# Putative hydrolase (BT_1400) in Bacteroides thetaiotaomicron

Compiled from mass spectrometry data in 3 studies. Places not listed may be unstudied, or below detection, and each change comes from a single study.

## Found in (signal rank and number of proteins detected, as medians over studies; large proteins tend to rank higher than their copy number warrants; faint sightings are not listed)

* cultured cells; no. 990 of 1700 (2 studies, 700 to 1300)

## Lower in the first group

* Bacteroides thetaiotaomicron VPI-5482 cultures in minimal medium; mucin vs glucose as sole carbon source: 5.3-fold (n=3)
* whole cells of Bacteroides thetaiotaomicron VPI-5482; BT1221 (G6PDH) deletion vs wild type: 2-fold (n=6)